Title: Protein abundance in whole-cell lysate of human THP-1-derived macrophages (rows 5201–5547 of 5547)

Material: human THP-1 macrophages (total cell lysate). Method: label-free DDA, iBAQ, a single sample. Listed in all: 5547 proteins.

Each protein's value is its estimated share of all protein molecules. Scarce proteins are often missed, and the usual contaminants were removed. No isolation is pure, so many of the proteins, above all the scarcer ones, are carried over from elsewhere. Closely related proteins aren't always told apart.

Rank,Gene,Name,Share (ppm)
5201,NMNAT1,Nicotinamide/nicotinic acid mononucleotide adenylyltransferase 1,0.92
5202,WRNIP1,ATPase WRNIP1,0.92
5203,LONP2,"Lon protease homolog 2, peroxisomal",0.92
5204,TTC19,"Tetratricopeptide repeat protein 19, mitochondrial",0.92
5205,TSEN2,tRNA-splicing endonuclease subunit Sen2,0.92
5206,PEAK3,Protein PEAK3,0.92
5207,NCAPD3,Condensin-2 complex subunit D3,0.92
5208,GNB1L,Guanine nucleotide-binding protein subunit beta-like protein 1,0.91
5209,FAM114A1,Protein NOXP20,0.91
5210,TLNRD1,Talin rod domain-containing protein 1,0.91
5211,JMJD1C,Probable JmjC domain-containing histone demethylation protein 2C,0.91
5212,MYO1C,Unconventional myosin-Ic,0.91
5213,POGK,Pogo transposable element with KRAB domain,0.91
5214,TLN2,Talin-2,0.91
5215,ITPK1,Inositol-tetrakisphosphate 1-kinase,0.9
5216,NUF2,Kinetochore protein Nuf2,0.9
5217,CEP41,Centrosomal protein of 41 kDa,0.9
5218,BLTP3B,Bridge-like lipid transfer protein family member 3B,0.9
5219,TRUB1,Pseudouridylate synthase TRUB1,0.9
5220,PKMYT1,Membrane-associated tyrosine- and threonine-specific cdc2-inhibitory kinase,0.89
5221,PTPRA,Receptor-type tyrosine-protein phosphatase alpha,0.89
5222,MDFIC,MyoD family inhibitor domain-containing protein,0.89
5223,RREB1,Ras-responsive element-binding protein 1,0.89
5224,MYH10,Myosin-10,0.89
5225,ZZEF1,Zinc finger ZZ-type and EF-hand domain-containing protein 1,0.88
5226,LPIN1,Phosphatidate phosphatase LPIN1,0.88
5227,AGAP2,"Arf-GAP with GTPase, ANK repeat and PH domain-containing protein 2",0.87
5228,HAUS5,HAUS augmin-like complex subunit 5,0.87
5229,CDK13,Cyclin-dependent kinase 13,0.87
5230,EVI5,Ecotropic viral integration site 5 protein homolog,0.86
5231,PPP4R3B,Serine/threonine-protein phosphatase 4 regulatory subunit 3B,0.86
5232,PHLDB2,Pleckstrin homology-like domain family B member 2,0.86
5233,POLR3A,DNA-directed RNA polymerase III subunit RPC1,0.86
5234,FRY,Protein furry homolog,0.86
5235,NKTR,NK-tumor recognition protein,0.85
5236,CHEK1,Serine/threonine-protein kinase Chk1,0.85
5237,GLT8D1,Glycosyltransferase 8 domain-containing protein 1,0.84
5238,NSMCE2,E3 SUMO-protein ligase NSE2,0.84
5239,MIB1,E3 ubiquitin-protein ligase MIB1,0.84
5240,PRIM2,DNA primase large subunit,0.83
5241,POLR3D,DNA-directed RNA polymerase III subunit RPC4,0.83
5242,ZNF691,Zinc finger protein 691,0.83
5243,ITPKB,Inositol-trisphosphate 3-kinase B,0.83
5244,TDP1,Tyrosyl-DNA phosphodiesterase 1,0.83
5245,SNCA/SNCB,Alpha-synuclein,0.83
5246,HIRA,Protein HIRA,0.82
5247,MACO1,Macoilin,0.81
5248,NDUFAF7,"Protein arginine methyltransferase NDUFAF7, mitochondrial",0.81
5249,ANKRD17,Ankyrin repeat domain-containing protein 17,0.81
5250,CHD8,Chromodomain-helicase-DNA-binding protein 8,0.81
5251,ZFPL1,Zinc finger protein-like 1,0.81
5252,WASL,Actin nucleation-promoting factor WASL,0.8
5253,SIN3B,Paired amphipathic helix protein Sin3b,0.8
5254,KIF3B,Kinesin-like protein KIF3B,0.8
5255,GTPBP6,Putative GTP-binding protein 6,0.8
5256,PRKAB2,5'-AMP-activated protein kinase subunit beta-2,0.79
5257,AKAP9,A-kinase anchor protein 9,0.79
5258,PIGR,Polymeric immunoglobulin receptor,0.79
5259,XIRP2,Xin actin-binding repeat-containing protein 2,0.79
5260,MAN1A2,"Mannosyl-oligosaccharide 1,2-alpha-mannosidase IB",0.79
5261,AP4E1,AP-4 complex subunit epsilon-1,0.78
5262,MYO5B,Unconventional myosin-Vb,0.78
5263,HDAC3,Histone deacetylase 3,0.77
5264,PPM1H,Protein phosphatase 1H,0.77
5265,KIAA1143,Uncharacterized protein KIAA1143,0.76
5266,KIF23,Kinesin-like protein,0.76
5267,UBR1,E3 ubiquitin-protein ligase UBR1,0.75
5268,CWC22,Pre-mRNA-splicing factor CWC22 homolog,0.75
5269,MAP3K5,Mitogen-activated protein kinase kinase kinase 5,0.75
5270,SRCAP,Helicase SRCAP,0.75
5271,WDR41,WD repeat-containing protein 41,0.75
5272,ZNF223,,0.75
5273,BCAR1,Breast cancer anti-estrogen resistance protein 1,0.74
5274,KAT2A,Histone acetyltransferase KAT2A,0.74
5275,FEM1B,Protein fem-1 homolog B,0.74
5276,SORL1,Sortilin-related receptor,0.74
5277,RSBN1,Lysine-specific demethylase 9,0.74
5278,FES,Tyrosine-protein kinase Fes/Fps,0.73
5279,DGKD,Diacylglycerol kinase delta,0.73
5280,HYCC1,Hyccin,0.73
5281,SCAF8,SR-related and CTD-associated factor 8,0.72
5282,ATP9B,Probable phospholipid-transporting ATPase IIB,0.72
5283,PARP14,Protein mono-ADP-ribosyltransferase PARP14,0.72
5284,CBX2,Chromobox protein homolog 2,0.72
5285,EHD2,EH domain-containing protein 2,0.71
5286,PCSK6,Proprotein convertase subtilisin/kexin type 6,0.71
5287,TUBA8,Tubulin alpha-8 chain,0.71
5288,FCHO1,F-BAR domain only protein 1,0.71
5289,NDC80,Kinetochore protein NDC80 homolog,0.71
5290,BRAT1,Integrator complex assembly factor BRAT1,0.71
5291,AFF4,AF4/FMR2 family member 4,0.71
5292,ADAMTS18,A disintegrin and metalloproteinase with thrombospondin motifs 18,0.7
5293,OSBPL1A,Oxysterol-binding protein-related protein 1,0.7
5294,INTS2,Integrator complex subunit 2,0.69
5295,TTF2,Transcription termination factor 2,0.69
5296,AKAP10,"A-kinase anchor protein 10, mitochondrial",0.69
5297,DROSHA,Ribonuclease 3,0.69
5298,CHPF2,Chondroitin sulfate glucuronyltransferase,0.69
5299,PDK1,"[Pyruvate dehydrogenase (acetyl-transferring)] kinase isozyme 1, mitochondrial",0.69
5300,PRPF18,Pre-mRNA-splicing factor 18,0.69
5301,PHRF1,PHD and RING finger domain-containing protein 1,0.68
5302,SIRT1,NAD-dependent protein deacetylase sirtuin-1,0.68
5303,MAST3,Microtubule-associated serine/threonine-protein kinase 3,0.67
5304,LZTR1,Leucine-zipper-like transcriptional regulator 1,0.67
5305,OSBPL6,Oxysterol-binding protein-related protein 6,0.67
5306,PAPSS2,Bifunctional 3'-phosphoadenosine 5'-phosphosulfate synthase 2,0.67
5307,LLGL1,Lethal(2) giant larvae protein homolog 1,0.67
5308,RFX5,DNA-binding protein RFX5,0.67
5309,KIF4A,Chromosome-associated kinesin KIF4A,0.65
5310,BRD1,Bromodomain-containing protein 1,0.65
5311,SEPTIN10,Septin-10,0.64
5312,ZNF579,Zinc finger protein 579,0.64
5313,PARP2,Poly [ADP-ribose] polymerase 2,0.64
5314,USP22,Ubiquitin carboxyl-terminal hydrolase 22,0.64
5315,RASA2,Ras GTPase-activating protein 2,0.64
5316,CKMT1A/CKMT2,"Creatine kinase U-type, mitochondrial",0.63
5317,GMEB2,Glucocorticoid modulatory element-binding protein 2,0.63
5318,TPRN,Taperin,0.63
5319,PJA2,E3 ubiquitin-protein ligase Praja-2,0.63
5320,PIK3R2,Phosphatidylinositol 3-kinase regulatory subunit beta,0.63
5321,SPECC1,Cytospin-B,0.63
5322,MAP7D3,MAP7 domain-containing protein 3,0.62
5323,PHF1,PHD finger protein 1,0.62
5324,UCKL1,Uridine-cytidine kinase-like 1,0.62
5325,NPRL3,GATOR1 complex protein NPRL3,0.62
5326,ORC1,Origin recognition complex subunit 1,0.62
5327,ATG2A,Autophagy-related protein 2 homolog A,0.62
5328,GOLGA4,Golgin subfamily A member 4,0.62
5329,RFC1,Replication factor C subunit 1,0.61
5330,PLIN4,Perilipin-4,0.61
5331,PHLDB1,Pleckstrin homology-like domain family B member 1,0.6
5332,SELENOO,"Protein adenylyltransferase SelO, mitochondrial",0.6
5333,PISD,"Phosphatidylserine decarboxylase proenzyme, mitochondrial",0.6
5334,TRIM47,E3 ubiquitin-protein ligase TRIM47,0.6
5335,OSGEPL1,"tRNA N6-adenosine threonylcarbamoyltransferase, mitochondrial",0.58
5336,GAREM1/GAREM2,GRB2-associated and regulator of MAPK protein 1,0.58
5337,COL6A3,Collagen alpha-3(VI) chain,0.58
5338,ECD,Protein ecdysoneless homolog,0.58
5339,RIN1,Ras and Rab interactor 1,0.58
5340,F3,Tissue factor,0.58
5341,SPAST,Spastin,0.57
5342,METTL17,"Ribosome assembly protein METTL17, mitochondrial",0.57
5343,KIF1B,Kinesin-like protein KIF1B,0.57
5344,PHF8,Histone lysine demethylase PHF8,0.57
5345,PALS1,Protein PALS1,0.57
5346,CLASP1,CLIP-associating protein 1,0.57
5347,OSBPL5,Oxysterol-binding protein-related protein 5,0.56
5348,SHCBP1,SHC SH2 domain-binding protein 1,0.56
5349,SYNJ1,Synaptojanin-1,0.56
5350,URGCP,Up-regulator of cell proliferation,0.56
5351,NOTCH1,Neurogenic locus notch homolog protein 1,0.55
5352,EXD2,Exonuclease 3'-5' domain-containing protein 2,0.55
5353,USP36,Ubiquitin carboxyl-terminal hydrolase 36,0.55
5354,CIP2A,Protein CIP2A,0.55
5355,ANKRD27,Ankyrin repeat domain-containing protein 27,0.54
5356,GPCPD1,Glycerophosphocholine phosphodiesterase GPCPD1,0.54
5357,ARHGEF11,Rho guanine nucleotide exchange factor 11,0.54
5358,FRA10AC1,Protein FRA10AC1,0.54
5359,TUBGCP6,Gamma-tubulin complex component 6,0.54
5360,STK32C,Serine/threonine-protein kinase 32C,0.54
5361,CENPB,Major centromere autoantigen B,0.53
5362,HERC1,Probable E3 ubiquitin-protein ligase HERC1,0.53
5363,AKAP11,A-kinase anchor protein 11,0.53
5364,ERCC2,General transcription and DNA repair factor IIH helicase subunit XPD,0.51
5365,BCL9L,B-cell CLL/lymphoma 9-like protein,0.51
5366,ZFYVE16,Zinc finger FYVE domain-containing protein 16,0.51
5367,FANCI,Fanconi anemia group I protein,0.51
5368,ARHGEF17,Rho guanine nucleotide exchange factor 17,0.5
5369,AP4M1,AP-4 complex subunit mu-1,0.5
5370,TJP2,Tight junction protein 2,0.5
5371,DENND4A,C-myc promoter-binding protein,0.5
5372,NEFM/NEFL,Neurofilament medium polypeptide,0.5
5373,RC3H1/RC3H2,Roquin-1,0.49
5374,TAPT1,Transmembrane anterior posterior transformation protein 1 homolog,0.49
5375,RIF1,Telomere-associated protein RIF1,0.49
5376,SOWAHC,Ankyrin repeat domain-containing protein SOWAHC,0.49
5377,FASTKD3,"FAST kinase domain-containing protein 3, mitochondrial",0.49
5378,WDHD1,WD repeat and HMG-box DNA-binding protein 1,0.49
5379,JADE3,Protein Jade-3,0.49
5380,RAPGEF6,Rap guanine nucleotide exchange factor 6,0.48
5381,PCF11,Pre-mRNA cleavage complex 2 protein Pcf11,0.48
5382,ACAD11,Acyl-CoA dehydrogenase family member 11,0.48
5383,CCNA2,Cyclin-A2,0.48
5384,NEDD4,E3 ubiquitin-protein ligase NEDD4,0.47
5385,NCOA4,Nuclear receptor coactivator 4,0.47
5386,KANK1,KN motif and ankyrin repeat domain-containing protein 1,0.47
5387,CALCOCO1,Calcium-binding and coiled-coil domain-containing protein 1,0.47
5388,KIF22,Kinesin-like protein KIF22,0.47
5389,CIT,Citron Rho-interacting kinase,0.46
5390,SHKBP1,SH3KBP1-binding protein 1,0.46
5391,CDAN1,Codanin-1,0.45
5392,OTUD5,OTU domain-containing protein 5,0.45
5393,DICER1,Endoribonuclease Dicer,0.44
5394,ITGB4,Integrin beta-4,0.44
5395,DPYD,Dihydropyrimidine dehydrogenase [NADP(+)],0.44
5396,POLG,DNA polymerase subunit gamma-1,0.43
5397,FARS2,"Phenylalanine--tRNA ligase, mitochondrial",0.43
5398,MLXIPL,Carbohydrate-responsive element-binding protein,0.43
5399,ASAP3,"Arf-GAP with SH3 domain, ANK repeat and PH domain-containing protein 3",0.43
5400,AP4B1,AP-4 complex subunit beta-1,0.42
5401,LARP1B,La-related protein 1B,0.42
5402,ZBTB40,Zinc finger and BTB domain-containing protein 40,0.42
5403,KDM5C,Lysine-specific demethylase 5C,0.42
5404,RUNX1,Runt-related transcription factor 1,0.42
5405,TARBP1,tRNA (guanosine(18)-2'-O)-methyltransferase TARBP1,0.41
5406,GOLGA6L7,Golgin subfamily A member 6-like protein 7,0.41
5407,HECTD4,Probable E3 ubiquitin-protein ligase HECTD4,0.41
5408,PMS1,PMS1 protein homolog 1,0.41
5409,UACA,Uveal autoantigen with coiled-coil domains and ankyrin repeats,0.41
5410,TP53BP2,Apoptosis-stimulating of p53 protein 2,0.41
5411,MORC2,ATPase MORC2,0.41
5412,ARHGAP5,Rho GTPase-activating protein 5,0.41
5413,NEB,Nebulin,0.41
5414,PAN2,PAN2-PAN3 deadenylation complex catalytic subunit PAN2,0.4
5415,RAB34,Ras-related protein Rab-34,0.4
5416,ZFYVE1,Zinc finger FYVE domain-containing protein 1,0.4
5417,SPEN,Msx2-interacting protein,0.4
5418,ZNF451,E3 SUMO-protein ligase ZNF451,0.39
5419,MMP9,Matrix metalloproteinase-9,0.39
5420,PHACTR4,Phosphatase and actin regulator 4,0.39
5421,ZMYND8,MYND-type zinc finger-containing chromatin reader ZMYND8,0.39
5422,KAT8,Histone acetyltransferase KAT8,0.39
5423,ARID3A/ARID3C,AT-rich interactive domain-containing protein 3A,0.38
5424,TRIO,Triple functional domain protein,0.38
5425,THADA,tRNA (32-2'-O)-methyltransferase regulator THADA,0.38
5426,PIK3CA,"Phosphatidylinositol 4,5-bisphosphate 3-kinase catalytic subunit alpha isoform",0.38
5427,AURKA,Aurora kinase A,0.38
5428,BCR,Breakpoint cluster region protein,0.37
5429,RBL1,Retinoblastoma-like protein 1,0.37
5430,HLCS,Biotin--protein ligase,0.36
5431,SETX,Probable helicase senataxin,0.36
5432,PHF3,PHD finger protein 3,0.36
5433,SYNJ2,Synaptojanin-2,0.35
5434,UBP1,Upstream-binding protein 1,0.35
5435,ABRAXAS1,BRCA1-A complex subunit Abraxas 1,0.35
5436,LDLR,Low-density lipoprotein receptor,0.35
5437,KCTD10,BTB/POZ domain-containing adapter for CUL3-mediated RhoA degradation protein 3,0.34
5438,TRIM41,E3 ubiquitin-protein ligase TRIM41,0.34
5439,ITPRID2,Protein ITPRID2,0.34
5440,NMT2,Glycylpeptide N-tetradecanoyltransferase 2,0.34
5441,SKA1,SKA complex subunit 1,0.34
5442,ABCA1,Phospholipid-transporting ATPase ABCA1,0.34
5443,PTGS2,Prostaglandin G/H synthase 2,0.34
5444,SMG6,Telomerase-binding protein EST1A,0.33
5445,PGM2L1,"Glucose 1,6-bisphosphate synthase",0.33
5446,GPATCH8,G patch domain-containing protein 8,0.33
5447,PBRM1,Protein polybromo-1,0.33
5448,EIF2AK4,eIF-2-alpha kinase GCN2,0.33
5449,POLR3B,DNA-directed RNA polymerase III subunit RPC2,0.32
5450,PHF14,PHD finger protein 14,0.32
5451,ZSWIM8,Zinc finger SWIM domain-containing protein 8,0.32
5452,INCENP,Inner centromere protein,0.32
5453,SPTBN2,"Spectrin beta chain, non-erythrocytic 2",0.32
5454,SMC5,Structural maintenance of chromosomes protein 5,0.32
5455,SRGAP1,SLIT-ROBO Rho GTPase-activating protein 1,0.31
5456,PTPRK,Receptor-type tyrosine-protein phosphatase kappa,0.31
5457,TAF2,Transcription initiation factor TFIID subunit 2,0.31
5458,CHAF1B,Chromatin assembly factor 1 subunit B,0.29
5459,ZMYM2,Zinc finger MYM-type protein 2,0.29
5460,DSE,Dermatan-sulfate epimerase,0.29
5461,DHX32,Putative pre-mRNA-splicing factor ATP-dependent RNA helicase DHX32,0.29
5462,PAK4,Serine/threonine-protein kinase PAK 4,0.29
5463,GTF2H1,General transcription factor IIH subunit 1,0.29
5464,ZFYVE26,Zinc finger FYVE domain-containing protein 26,0.29
5465,ERCC3,General transcription and DNA repair factor IIH helicase/translocase subunit XPB,0.28
5466,THNSL1,Threonine synthase-like 1,0.28
5467,MXRA7,Matrix-remodeling-associated protein 7,0.28
5468,CWF19L2,CWF19-like protein 2,0.28
5469,KMT2A,Histone-lysine N-methyltransferase 2A,0.27
5470,MAP2,Microtubule-associated protein 2,0.27
5471,CARD10,Caspase recruitment domain-containing protein 10,0.27
5472,SMC6,Structural maintenance of chromosomes protein 6,0.27
5473,CDK5RAP1,Mitochondrial tRNA methylthiotransferase CDK5RAP1,0.27
5474,KIF1C,Kinesin-like protein KIF1C,0.27
5475,UBAC1,Ubiquitin-associated domain-containing protein 1,0.27
5476,TMEM131,Transmembrane protein 131,0.27
5477,SNAPC4,snRNA-activating protein complex subunit 4,0.26
5478,TJP1,Tight junction protein 1,0.26
5479,KATNB1,Katanin p80 WD40 repeat-containing subunit B1,0.26
5480,DHX33,ATP-dependent RNA helicase DHX33,0.26
5481,P4HA2,Prolyl 4-hydroxylase subunit alpha-2,0.26
5482,HMCN1,Hemicentin-1,0.26
5483,TOPBP1,DNA topoisomerase 2-binding protein 1,0.26
5484,TNC,Tenascin,0.25
5485,FN1,Fibronectin,0.25
5486,MDC1,Mediator of DNA damage checkpoint protein 1,0.25
5487,TANC2,Protein TANC2,0.25
5488,MCM3AP,Germinal-center associated nuclear protein,0.25
5489,XPO6,Exportin-6,0.24
5490,DSG2,Desmoglein-2,0.23
5491,NFXL1,NF-X1-type zinc finger protein NFXL1,0.23
5492,TBC1D2B,TBC1 domain family member 2B,0.23
5493,IRAK2,Interleukin-1 receptor-associated kinase-like 2,0.22
5494,ABL1/ABL2,Tyrosine-protein kinase ABL1,0.22
5495,TANGO6,Transport and Golgi organization protein 6 homolog,0.22
5496,SETD2,Histone-lysine N-methyltransferase SETD2,0.22
5497,POLE,DNA polymerase epsilon catalytic subunit A,0.22
5498,SMG1,Serine/threonine-protein kinase SMG1,0.21
5499,MARF1,Meiosis regulator and mRNA stability factor 1,0.21
5500,CTTNBP2,Cortactin-binding protein 2,0.2
5501,HERC2,E3 ubiquitin-protein ligase HERC2,0.2
5502,RBM6,RNA-binding protein 6,0.2
5503,TUBGCP5,Gamma-tubulin complex component 5,0.2
5504,ZNF318,Zinc finger protein 318,0.19
5505,CEP250,Centrosome-associated protein CEP250,0.19
5506,CEP170B,Centrosomal protein of 170 kDa protein B,0.19
5507,RAPH1,Ras-associated and pleckstrin homology domains-containing protein 1,0.19
5508,CENPE,Centromere-associated protein E,0.19
5509,MELK,Maternal embryonic leucine zipper kinase,0.18
5510,MAST2,Microtubule-associated serine/threonine-protein kinase 2,0.17
5511,HEATR5A,HEAT repeat-containing protein 5A,0.17
5512,RIC1,Guanine nucleotide exchange factor subunit RIC1,0.17
5513,CHTF18,Chromosome transmission fidelity protein 18 homolog,0.17
5514,ERCC4,DNA repair endonuclease XPF,0.17
5515,VPS13A,Intermembrane lipid transfer protein VPS13A,0.16
5516,VPS13D,Intermembrane lipid transfer protein VPS13D,0.15
5517,ABCC3,ATP-binding cassette sub-family C member 3,0.15
5518,PLXNA1,Plexin-A1,0.15
5519,POLR3E,DNA-directed RNA polymerase III subunit RPC5,0.15
5520,TRPM2,Transient receptor potential cation channel subfamily M member 2,0.15
5521,PRKCI,Protein kinase C iota type,0.15
5522,FAT1,Protocadherin Fat 1,0.14
5523,CHD1,Chromodomain-helicase-DNA-binding protein 1,0.13
5524,TYW1,S-adenosyl-L-methionine-dependent tRNA 4-demethylwyosine synthase TYW1,0.13
5525,KSR1,Kinase suppressor of Ras 1,0.12
5526,EVPL/EVPLL,Envoplakin,0.12
5527,MRS2,"Magnesium transporter MRS2 homolog, mitochondrial",0.12
5528,IBTK,Inhibitor of Bruton tyrosine kinase,0.11
5529,GTSE1,G2 and S phase-expressed protein 1,0.1
5530,CDC45,Cell division control protein 45 homolog,0.1
5531,DMXL2,DmX-like protein 2,0.1
5532,WWTR1,WW domain-containing transcription regulator protein 1,0.1
5533,NCAPG2,Condensin-2 complex subunit G2,0.097
5534,CHD7,Chromodomain-helicase-DNA-binding protein 7,0.095
5535,RGP1,RAB6A-GEF complex partner protein 2,0.084
5536,ELL2,RNA polymerase II elongation factor ELL2,0.08
5537,SLC38A10,Solute carrier family 38 member 10,0.077
5538,ATR,Serine/threonine-protein kinase ATR,0.071
5539,OBSCN,Obscurin,0.061
5540,VEZF1,Vascular endothelial zinc finger 1,0.059
5541,NAV1,Neuron navigator 1,0.057
5542,RALGAPA1,Ral GTPase-activating protein subunit alpha-1,0.049
5543,KNL1,Outer kinetochore KNL1 complex subunit KNL1,0.042
5544,DNAH7,Dynein axonemal heavy chain 7,0.037
5545,CNTNAP1,Contactin-associated protein 1,0.032
5546,ZNF280C,Zinc finger protein 280C,0.03
5547,CHD3,Chromodomain-helicase-DNA-binding protein 3,0.021